Lhfpl2, LHFPL tetraspan subfamily member 2 protein, Rattus norvegicus

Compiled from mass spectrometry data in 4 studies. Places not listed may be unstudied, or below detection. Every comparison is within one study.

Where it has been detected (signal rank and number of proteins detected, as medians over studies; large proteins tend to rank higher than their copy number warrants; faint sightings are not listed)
• spinal cord  no. 2800 of 6700 (2 studies, 2100 to 3500)

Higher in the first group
• hippocampus of young (1.5-month-old) male rats; NHE6 knockout vs wild type: 1.7-fold (n=7)
• hippocampus of 8.5-month-old male rats; NHE6 knockout vs wild type: 1.5-fold (n=7)
• membrane-enriched fraction of rat L6 myoblast cell line differentiated into myotubes; 7-day myotubes vs undifferentiated myoblasts: 1.7-fold (n=3)